Title: Proteins in culture medium conditioned by human iPSC-derived astrocytes (rows 1–449 of 3149)

Human astrocytes were differentiated from induced pluripotent stem cells, and their conditioned culture medium was analysed to catalogue secreted proteins. The ε4 allele of apolipoprotein E (APOE4) is the strongest genetic risk factor for late-onset Alzheimer's disease. To study it, isogenic lines carrying APOE4 were engineered from an APOE3 parental iPSC line. Media from both genotypes are pooled here.

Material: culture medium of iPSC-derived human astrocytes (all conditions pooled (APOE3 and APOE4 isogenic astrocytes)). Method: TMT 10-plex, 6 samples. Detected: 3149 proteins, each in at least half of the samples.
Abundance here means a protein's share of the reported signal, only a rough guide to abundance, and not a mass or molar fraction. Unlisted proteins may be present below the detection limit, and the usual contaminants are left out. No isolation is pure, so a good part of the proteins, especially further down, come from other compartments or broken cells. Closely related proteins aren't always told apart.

1. CLU [P10909]; 7.2%
2. VIM [P08670]; 7.1%
3. IGFBP7 [Q16270]; 3.7%
4. SPARC [P09486]; 3%
5. FSTL1 [Q12841]; 1.6%
6. C4A [P0C0L4]; 1.5%
7. IGFBP2 [P18065]; 1.5%
8. GFAP [P14136]; 1.5%
9. ACTG1 [P63261]; 1.5%
10. CP [P00450]; 1.4%
11. B2M [P61769]; 1.2%
12. TIMP2 [P16035]; 1.1%
13. CFI [P05156]; 1%
14. ENO1 [P06733]; 0.92%
15. COL14A1 [Q05707]; 0.89%
16. FLNA [P21333]; 0.88%
17. AGRN [O00468]; 0.88%
18. CST3 [P01034]; 0.85%
19. SPARCL1 [Q14515]; 0.82%
20. COL6A1 [P12109]; 0.73%
21. GAPDH [P04406]; 0.72%
22. CLSTN1 [O94985]; 0.69%
23. BMP1 [P13497]; 0.61%
24. TMSB4X [P62328]; 0.61%
25. MYH9 [P35579]; 0.57%
26. HSPA8 [P11142]; 0.53%
27. DKK3 [Q9UBP4]; 0.52%
28. PKM [P14618]; 0.49%
29. PFN1 [P07737]; 0.48%
30. GOLM1 [Q8NBJ4]; 0.47%
31. CFL1 [P23528]; 0.45%
32. COL6A2 [P12110]; 0.45%
33. PARK7 [Q99497]; 0.44%
34. CDH2 [P19022]; 0.44%
35. MMP2 [P08253]; 0.43%
36. FBN1 [P35555]; 0.43%
37. PROS1 [P07225]; 0.43%
38. DPYSL3 [Q14195]; 0.41%
39. LGALS1 [P09382]; 0.4%
40. TNC [P24821]; 0.4%
41. CCL2/CCL13 [P13500]; 0.39%
42. ALDOA [P04075]; 0.39%
43. PLEC [Q15149]; 0.39%
44. DAG1 [Q14118]; 0.37%
45. PRDX1 [Q06830]; 0.36%
46. MSN [P26038]; 0.36%
47. SPOCK2 [Q92563]; 0.35%
48. NUCB1 [Q02818]; 0.35%
49. MAP1B [P46821]; 0.35%
50. HSP90AB1 [P08238]; 0.34%
51. ACTN4 [O43707]; 0.33%
52. LAMC1 [P11047]; 0.33%
53. PPIA [P62937]; 0.33%
54. SVEP1 [Q4LDE5]; 0.33%
55. APP [P05067]; 0.32%
56. VCL [P18206]; 0.32%
57. SERPING1 [P05155]; 0.32%
58. HTRA1 [Q92743]; 0.31%
59. PTGDS [P41222]; 0.31%
60. RDX [P35241]; 0.3%
61. TUBA1A/TUBA3D/TUBA3C [Q71U36]; 0.29%
62. YWHAZ [P63104]; 0.29%
63. YWHAE [P62258]; 0.29%
64. COL11A1 [P12107]; 0.29%
65. PLTP [P55058]; 0.27%
66. IGFBP5 [P24593]; 0.26%
67. SPTAN1 [Q13813]; 0.26%
68. NES [P48681]; 0.26%
69. PGK1 [P00558]; 0.26%
70. TPM1 [P09493]; 0.25%
71. PSAP [P07602]; 0.24%
72. EEF2 [P13639]; 0.24%
73. CD44 [P16070]; 0.24%
74. TLN1 [Q9Y490]; 0.24%
75. TKT [P29401]; 0.24%
76. AHNAK [Q09666]; 0.23%
77. UCHL1 [P09936]; 0.23%
78. MAP4 [P27816]; 0.23%
79. NCL [P19338]; 0.23%
80. VCP [P55072]; 0.23%
81. PLAU [P00749]; 0.23%
82. HSPA5 [P11021]; 0.22%
83. GPC4 [O75487]; 0.22%
84. THBS1 [P07996]; 0.21%
85. FLNC [Q14315]; 0.21%
86. SPTBN1 [Q01082]; 0.21%
87. PCSK1N [Q9UHG2]; 0.21%
88. CKB [P12277]; 0.2%
89. H2AC11/H2AC14/H2AC12/… [P0C0S8]; 0.2%
90. HMGB1 [P09429]; 0.2%
91. DPYSL2 [Q16555]; 0.19%
92. COL1A1 [P02452]; 0.19%
93. C1S [P09871]; 0.19%
94. AGT [P01019]; 0.19%
95. COL4A2 [P08572]; 0.19%
96. LAMB1 [P07942]; 0.19%
97. FSCN1 [Q16658]; 0.19%
98. HSPA4 [P34932]; 0.18%
99. S100A11 [P31949]; 0.18%
100. CPE [P16870]; 0.18%
101. HSP90AA1 [P07900]; 0.18%
102. EFEMP1 [Q12805]; 0.17%
103. TIMP1 [P01033]; 0.17%
104. FHL1 [Q13642]; 0.17%
105. GSN [P06396]; 0.17%
106. PGD [P52209]; 0.17%
107. UBA1 [P22314]; 0.17%
108. NME2 [P22392]; 0.16%
109. LMNA [P02545]; 0.16%
110. EZR [P15311]; 0.16%
111. MYL6 [P60660]; 0.16%
112. FLNB [O75369]; 0.16%
113. SDF4 [Q9BRK5]; 0.16%
114. EEF1A1/EEF1A1P5 [P68104]; 0.16%
115. PGAM1 [P18669]; 0.16%
116. HSPE1 [P61604]; 0.15%
117. EEA1 [Q15075]; 0.15%
118. FABP5 [Q01469]; 0.15%
119. GALNT2 [Q10471]; 0.15%
120. AEBP1 [Q8IUX7]; 0.15%
121. PRDX2 [P32119]; 0.15%
122. CHRDL1 [Q9BU40]; 0.15%
123. HNRNPA2B1 [P22626]; 0.14%
124. SEMA3A [Q14563]; 0.14%
125. TXNDC17 [Q9BRA2]; 0.14%
126. CALU [O43852]; 0.14%
127. MTPN [P58546]; 0.14%
128. TPM3 [P06753]; 0.14%
129. LGALS3BP [Q08380]; 0.13%
130. ANXA1 [P04083]; 0.13%
131. WDR1 [O75083]; 0.13%
132. LDHB [P07195]; 0.13%
133. DCN [P07585]; 0.13%
134. CNDP2 [Q96KP4]; 0.13%
135. CALD1 [Q05682]; 0.12%
136. CLSTN2 [Q9H4D0]; 0.12%
137. RALGAPA1 [Q6GYQ0]; 0.12%
138. CCT5 [P48643]; 0.12%
139. PDIA3 [P30101]; 0.12%
140. NPC2 [P61916]; 0.12%
141. TPT1 [P13693]; 0.12%
142. CCN1 [O00622]; 0.12%
143. KTN1 [Q86UP2]; 0.12%
144. CAPZB [P47756]; 0.11%
145. CPA4 [Q9UI42]; 0.11%
146. PRSS23 [O95084]; 0.11%
147. HSPD1 [P10809]; 0.11%
148. MYH10 [P35580]; 0.11%
149. LTBP3 [Q9NS15]; 0.11%
150. TUBB [P07437]; 0.11%
151. FNDC1 [Q4ZHG4]; 0.11%
152. TPI1 [P60174]; 0.11%
153. FASN [P49327]; 0.11%
154. PSME1 [Q06323]; 0.1%
155. RBP1 [P09455]; 0.1%
156. IDH1 [O75874]; 0.1%
157. CAND1 [Q86VP6]; 0.1%
158. DNAJB11 [Q9UBS4]; 0.1%
159. PLOD1 [Q02809]; 0.1%
160. PLS3 [P13797]; 0.1%
161. OLFML2B [Q68BL8]; 0.099%
162. LAMA5 [O15230]; 0.098%
163. FBLN1 [P23142]; 0.098%
164. TPM4 [P67936]; 0.096%
165. HSPG2 [P98160]; 0.095%
166. CLTC [Q00610]; 0.095%
167. VCAM1 [P19320]; 0.095%
168. H2BC3/H2BC21/H2BC17/… [P33778]; 0.095%
169. SERPINF1 [P36955]; 0.094%
170. STIP1 [P31948]; 0.094%
171. PRDX6 [P30041]; 0.094%
172. HNRNPK [P61978]; 0.093%
173. GPC1 [P35052]; 0.093%
174. CCT8 [P50990]; 0.092%
175. NUDC [Q9Y266]; 0.091%
176. RBMX [P38159]; 0.09%
177. P4HB [P07237]; 0.09%
178. TXN [P10599]; 0.089%
179. CCN2 [P29279]; 0.089%
180. LAMA4 [Q16363]; 0.089%
181. AKAP12 [Q02952]; 0.088%
182. PDLIM1 [O00151]; 0.088%
183. STMN1 [P16949]; 0.087%
184. PTPRZ1 [P23471]; 0.086%
185. UGP2 [Q16851]; 0.085%
186. LMNB2 [Q03252]; 0.085%
187. QSOX1 [O00391]; 0.084%
188. TPD52 [P55327]; 0.084%
189. CAP1 [Q01518]; 0.083%
190. MDK [P21741]; 0.083%
191. PRSS35 [Q8N3Z0]; 0.082%
192. LTBP1 [Q14766]; 0.081%
193. FABP7 [O15540]; 0.081%
194. SCG2 [P13521]; 0.081%
195. FAM3C [Q92520]; 0.081%
196. MDH2 [P40926]; 0.081%
197. PFN2 [P35080]; 0.08%
198. ADAM9 [Q13443]; 0.08%
199. HSPA1A/HSPA1B [P0DMV8]; 0.08%
200. EFEMP2 [O95967]; 0.079%
201. NHERF1 [O14745]; 0.078%
202. WARS1 [P23381]; 0.077%
203. ECM1 [Q16610]; 0.077%
204. HNRNPC [P07910]; 0.077%
205. NPM1 [P06748]; 0.076%
206. NPTX2 [P47972]; 0.076%
207. PRDX5 [P30044]; 0.075%
208. BASP1 [P80723]; 0.075%
209. TMSB10 [P63313]; 0.074%
210. YWHAQ [P27348]; 0.074%
211. HK1 [P19367]; 0.073%
212. THBS2 [P35442]; 0.073%
213. GFRA1 [P56159]; 0.072%
214. SCRG1 [O75711]; 0.072%
215. GSTP1 [P09211]; 0.071%
216. PDIA4 [P13667]; 0.07%
217. SERPINE2 [P07093]; 0.07%
218. VCAN [P13611]; 0.07%
219. AHNAK2 [Q8IVF2]; 0.07%
220. CLIC1 [O00299]; 0.069%
221. CDH11 [P55287]; 0.069%
222. LMNB1 [P20700]; 0.068%
223. INS/INS-IGF2 [P01308]; 0.067%
224. TGFB2 [P61812]; 0.067%
225. SH3BGRL [O75368]; 0.066%
226. HSP90B1 [P14625]; 0.066%
227. PLXNB2 [O15031]; 0.066%
228. HDGF [P51858]; 0.065%
229. NELL2 [Q99435]; 0.064%
230. TCP1 [P17987]; 0.064%
231. PCSK5 [Q92824]; 0.063%
232. FH [P07954]; 0.063%
233. MGAT5 [Q09328]; 0.063%
234. FAT1 [Q14517]; 0.062%
235. SYNCRIP [O60506]; 0.062%
236. HSPB1 [P04792]; 0.062%
237. DYNC1H1 [Q14204]; 0.062%
238. PAM [P19021]; 0.061%
239. SULF2 [Q8IWU5]; 0.061%
240. GAP43 [P17677]; 0.061%
241. H1-4 [P10412]; 0.06%
242. VAPA [Q9P0L0]; 0.06%
243. ANP32A [P39687]; 0.06%
244. YWHAB [P31946]; 0.06%
245. THBS3 [P49746]; 0.06%
246. TALDO1 [P37837]; 0.06%
247. DDAH1 [O94760]; 0.059%
248. CCT4 [P50991]; 0.059%
249. PTMS [P20962]; 0.059%
250. SEPTIN7 [Q16181]; 0.059%
251. ME1 [P48163]; 0.059%
252. LOXL1 [Q08397]; 0.058%
253. CNN3 [Q15417]; 0.058%
254. CLIC4 [Q9Y696]; 0.058%
255. XRCC6 [P12956]; 0.058%
256. PABPC1/PABPC3 [P11940]; 0.058%
257. RPL10A [P62906]; 0.058%
258. NEFL [P07196]; 0.058%
259. SCRN1 [Q12765]; 0.058%
260. COL5A2 [P05997]; 0.057%
261. HPRT1 [P00492]; 0.057%
262. SRPX [P78539]; 0.057%
263. TPPP3 [Q9BW30]; 0.057%
264. ATP5IF1 [Q9UII2]; 0.057%
265. PPA1 [Q15181]; 0.056%
266. SUMO2 [P61956]; 0.056%
267. C1R [P00736]; 0.056%
268. ACTN1 [P12814]; 0.056%
269. NAGLU [P54802]; 0.056%
270. ANXA2/ANXA2P2 [P07355]; 0.055%
271. CALR [P27797]; 0.055%
272. ILF3 [Q12906]; 0.055%
273. MATN2 [O00339]; 0.054%
274. MDH1 [P40925]; 0.054%
275. GDI1 [P31150]; 0.053%
276. GDI2 [P50395]; 0.053%
277. ATP6AP2 [O75787]; 0.053%
278. PRDX3 [P30048]; 0.053%
279. SEPTIN11 [Q9NVA2]; 0.053%
280. CCT7 [Q99832]; 0.053%
281. ITM2B [Q9Y287]; 0.052%
282. CSF1 [P09603]; 0.052%
283. RCN1 [Q15293]; 0.052%
284. DSTN [P60981]; 0.052%
285. SPOCK1 [Q08629]; 0.051%
286. CFB [P00751]; 0.051%
287. AK1 [P00568]; 0.051%
288. CTNNA1 [P35221]; 0.051%
289. ST13/ST13P5/ST13P4 [P50502]; 0.051%
290. RPLP0/RPLP0P6 [P05388]; 0.051%
291. PYGB [P11216]; 0.05%
292. PTN [P21246]; 0.05%
293. SERPINE1 [P05121]; 0.05%
294. PPIB [P23284]; 0.049%
295. RAN [P62826]; 0.049%
296. DDX39B [Q13838]; 0.049%
297. CRYZ [Q08257]; 0.049%
298. FARP1 [Q9Y4F1]; 0.049%
299. RAD23B [P54727]; 0.049%
300. CAPZA1 [P52907]; 0.049%
301. RRBP1 [Q9P2E9]; 0.049%
302. TFPI [P10646]; 0.049%
303. MANBA [O00462]; 0.048%
304. ENPP2 [Q13822]; 0.048%
305. BLVRA [P53004]; 0.048%
306. LRP1 [Q07954]; 0.047%
307. FDPS [P14324]; 0.047%
308. RPLP2 [P05387]; 0.047%
309. PRMT1 [Q99873]; 0.047%
310. RPS12 [P25398]; 0.047%
311. SRI [P30626]; 0.047%
312. HSPA9 [P38646]; 0.047%
313. COL5A1 [P20908]; 0.047%
314. CHID1 [Q9BWS9]; 0.047%
315. HNRNPD [Q14103]; 0.047%
316. PGM3 [O95394]; 0.046%
317. VAT1 [Q99536]; 0.046%
318. ACTR2 [P61160]; 0.046%
319. LOXL2 [Q9Y4K0]; 0.046%
320. TBCA [O75347]; 0.046%
321. FBLN5 [Q9UBX5]; 0.045%
322. SERPINH1 [P50454]; 0.045%
323. OLFML2A [Q68BL7]; 0.045%
324. TAGLN [Q01995]; 0.045%
325. FUBP1 [Q96AE4]; 0.045%
326. C3 [P01024]; 0.044%
327. ARPC2 [O15144]; 0.044%
328. COL18A1 [P39060]; 0.044%
329. FAT3 [Q8TDW7]; 0.044%
330. YWHAH [Q04917]; 0.044%
331. CCT2 [P78371]; 0.043%
332. CTSD [P07339]; 0.043%
333. RPL12 [P30050]; 0.043%
334. AHCY [P23526]; 0.043%
335. MFAP5 [Q13361]; 0.043%
336. SCG3 [Q8WXD2]; 0.043%
337. PEA15 [Q15121]; 0.043%
338. NRCAM [Q92823]; 0.042%
339. BCAN [Q96GW7]; 0.042%
340. PTK7 [Q13308]; 0.042%
341. PPP2R1A [P30153]; 0.042%
342. SOD1 [P00441]; 0.041%
343. MARCKS [P29966]; 0.041%
344. AK2 [P54819]; 0.041%
345. IPO5 [O00410]; 0.041%
346. GBP1 [P32455]; 0.041%
347. HSPH1 [Q92598]; 0.04%
348. S100A10 [P60903]; 0.04%
349. CDC42 [P60953]; 0.04%
350. SSB [P05455]; 0.04%
351. SEPTIN2 [Q15019]; 0.04%
352. SLIT3 [O75094]; 0.04%
353. ATP5F1B [P06576]; 0.039%
354. PSME2 [Q9UL46]; 0.039%
355. NCAM1 [P13591]; 0.039%
356. H4C1 [P62805]; 0.039%
357. CCN3 [P48745]; 0.039%
358. CNN2 [Q99439]; 0.039%
359. AP2B1 [P63010]; 0.039%
360. DNAJC3 [Q13217]; 0.038%
361. SYNM [O15061]; 0.038%
362. IQGAP1 [P46940]; 0.038%
363. APLP2 [Q06481]; 0.038%
364. CFL2 [Q9Y281]; 0.038%
365. SNCA [P37840]; 0.037%
366. PA2G4 [Q9UQ80]; 0.037%
367. ADH5 [P11766]; 0.037%
368. CTSB [P07858]; 0.037%
369. KHSRP [Q92945]; 0.037%
370. PRCP [P42785]; 0.037%
371. EEF1D [P29692]; 0.037%
372. EIF5A/EIF5AL1 [P63241]; 0.037%
373. KPNB1 [Q14974]; 0.037%
374. CHL1 [O00533]; 0.037%
375. ACO2 [Q99798]; 0.037%
376. B4GAT1 [O43505]; 0.037%
377. NID1 [P14543]; 0.036%
378. CCT3 [P49368]; 0.036%
379. PCBP1 [Q15365]; 0.036%
380. TUBB2A [Q13885]; 0.036%
381. NTN1 [O95631]; 0.036%
382. HYOU1 [Q9Y4L1]; 0.035%
383. CANT1 [Q8WVQ1]; 0.035%
384. LDLR [P01130]; 0.035%
385. NUCKS1 [Q9H1E3]; 0.035%
386. MAN1C1 [Q9NR34]; 0.035%
387. DPYSL5 [Q9BPU6]; 0.035%
388. COL4A1 [P02462]; 0.035%
389. TEX2 [Q8IWB9]; 0.035%
390. MACF1 [Q9UPN3]; 0.035%
391. MAP1A [P78559]; 0.035%
392. VLDLR [P98155]; 0.034%
393. ELN [P15502]; 0.034%
394. NPEPPS [P55786]; 0.034%
395. LASP1 [Q14847]; 0.034%
396. PAICS [P22234]; 0.034%
397. PCMT1 [P22061]; 0.034%
398. RHOA [P61586]; 0.034%
399. LIPG [Q9Y5X9]; 0.034%
400. HINT1 [P49773]; 0.033%
401. ALDH9A1 [P49189]; 0.032%
402. ARCN1 [P48444]; 0.032%
403. HNRNPAB [Q99729]; 0.032%
404. GSTO1 [P78417]; 0.032%
405. PDAP1 [Q13442]; 0.032%
406. KIF5B [P33176]; 0.032%
407. AARS1 [P49588]; 0.032%
408. APOE [P02649]; 0.031%
409. PSAT1 [Q9Y617]; 0.031%
410. HNRNPA1/HNRNPA1L2 [P09651]; 0.031%
411. PEBP1 [P30086]; 0.031%
412. NUCB2 [P80303]; 0.031%
413. CETN2 [P41208]; 0.031%
414. ACAA2 [P42765]; 0.03%
415. TPR [P12270]; 0.03%
416. NUMA1 [Q14980]; 0.03%
417. CORO1C [Q9ULV4]; 0.03%
418. SFRP4 [Q6FHJ7]; 0.03%
419. PFDN1 [O60925]; 0.03%
420. PSMD4 [P55036]; 0.03%
421. COTL1 [Q14019]; 0.03%
422. IGF2R [P11717]; 0.03%
423. UBE2L3 [P68036]; 0.03%
424. GLOD4 [Q9HC38]; 0.03%
425. CDH13 [P55290]; 0.03%
426. CTNNB1 [P35222]; 0.03%
427. CCT6A [P40227]; 0.03%
428. MAN2A1 [Q16706]; 0.029%
429. XRCC5 [P13010]; 0.029%
430. GLO1 [Q04760]; 0.029%
431. HEXA [P06865]; 0.029%
432. CHST3 [Q7LGC8]; 0.029%
433. AKR1A1 [P14550]; 0.029%
434. H3C1/H3-4 [P68431]; 0.029%
435. S100A13 [Q99584]; 0.029%
436. MMP11 [P24347]; 0.029%
437. GLUD1 [P00367]; 0.029%
438. EIF2S3/EIF2S3B [P41091]; 0.028%
439. ENO2 [P09104]; 0.028%
440. CALM3/CALM2/CALM1 [P0DP25]; 0.028%
441. RUVBL2 [Q9Y230]; 0.028%
442. CORO1B [Q9BR76]; 0.028%
443. NEFM [P07197]; 0.028%
444. SDC4 [P31431]; 0.028%
445. DBN1 [Q16643]; 0.028%
446. EEF1B2 [P24534]; 0.028%
447. EIF4B [P23588]; 0.028%
448. SMS [P52788]; 0.028%
449. RPS27A/UBC/UBB [P62979]; 0.028%

Classic secreted and extracellular-matrix proteins rank near the top, including clusterin, IGFBP7, SPARC, follistatin-related protein 1, IGFBP2, complement C4-A, ceruloplasmin and complement factor I. Abundant cytoplasmic proteins such as vimentin, GFAP, actin, enolase and GAPDH are also prominent, which likely reflects release from damaged or dying cells rather than active secretion.